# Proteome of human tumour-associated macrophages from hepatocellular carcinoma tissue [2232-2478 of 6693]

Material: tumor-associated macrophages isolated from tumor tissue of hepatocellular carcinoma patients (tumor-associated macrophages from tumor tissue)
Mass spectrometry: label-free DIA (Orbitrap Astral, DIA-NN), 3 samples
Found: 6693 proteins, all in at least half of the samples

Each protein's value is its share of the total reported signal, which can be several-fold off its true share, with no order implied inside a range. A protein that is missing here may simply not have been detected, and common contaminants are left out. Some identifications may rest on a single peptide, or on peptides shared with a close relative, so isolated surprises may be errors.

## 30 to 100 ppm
ADGRE2
AP1M1
APP
ARFGAP2
ATP5MK
B4DLN1, cDNA FLJ60124, highly similar to Mitochondrial dicarboxylate carrier
BAG3
BCAP29
BCAT1
BCKDK
BCL2L13
BCOR
BIN1
BOP1
BUD31
BYSL
BZW1
C4A
C5
CAAP1
CARHSP1
CCDC47
CD59
CDK2AP2
CEP170
CHCHD1
CHMP3
CLNS1A
COL6A2
COPB1
CORO7
COX19
CPLX3
CPSF3
CRELD1
CRKL
CYB5A
CYP2C8
CZIB
DDX54
DDX6
DERPC
DHH
DIDO1
DLG2
DPP3
DUT
DYNC1LI2
EHD3
EHMT1
EIF3L
EMC10
EMC7
ESD
EXOSC3
EXOSC9
FAHD2B
FAM162A
FAM47B
FAM50A
FARSB
FASN
FCGRT
FDX1
FKBP3
FOXK1
FUNDC2
GALC
GATAD2A
GCLC
GLOD4
GOLGA4
GOLGA8S
GPATCH4
GSPT2
GTF2F2
GYG1
HCCS
HDHD3
HEBP1
HELQ
HMGCS1
IARS1
INTS12
IRAK4
ISG15
ITGAD
ITIH1
JPT2
KCNN4
KPNA1
KPNA6
KYAT3
LAPTM5
LIMS1
LRRC47
LYPLA2
MAP1LC3B2
MEF2D
MEPCE
MFAP4
MGAT2
MRPL16
MRPL18
MRPL3
MRPL33
MRPL38
MRPL48
MRPS7
MSH6
MSI2
MTSS1
MYLK
MYO1F
N4BP2L2
NAB2
NAP1L4
NCLN
NCSTN
NDRG2
NGDN
NHLRC3
NIP7
NME3
NOC3L
NOL10
NPEPPS
NRP1
NUDT9
NUMB
NUP160
NUP210
NUP42
NVL
OXNAD1
OXSM
OXSR1
P2RX4
PAF1
PAIP2
PAM16
PAQR5
PARP4
PCF11
PDCD5
PDLIM2
PECAM1
PELP1
PLRG1
PNISR
POLR2I
PPAN
PPIL3
PPIL4
PPP1R18
PPP3CA
PPP4C
PRMT8
PRPF38A
PRRC1
PSMD12
PURA
PUS1
PWP2
RAB21
RAD21
RARS1
RASA1
RBBP5
RBFOX2
RBIS
RBM27
RBM47
RDH13
RDH14
RING1
RNF113A
RNF20
RPA2
RPL37A
RPP25
RRAGA
RRAGC
RRP12
RTCA
S100A13
SCLY
SEC14L1
SEPHS2
SEPTIN11
SEPTIN9
SERPINA10
SLK
SLU7
SMARCD3
SMPDL3A
SNTB2
SNX27
SORD
SP1
SPG21
SPNS1
SPTAN1
SRF
SRP72
SRPRB
SRSF12
STT3B
SUMF1
SUPV3L1
TAP2
TAX1BP3
TBC1D1
TBL1XR1
TBRG4
TCEA1
TECR
TFRC
TIGD2
TLE3
TNKS1BP1
TP53BP1
TP53RK
TPRKB
TRIR
TRMU
TSC22D4
TSPAN3
UAP1L1
UBE2J1
UBE2K
UBTD2
UBXN7
UFC1
UGDH
UGT2B17
UPF1
UTP4
UTP6
VAMP3
VPS28
VPS35
VPS72
WDR18
XPNPEP1
ZNF570
ZRANB2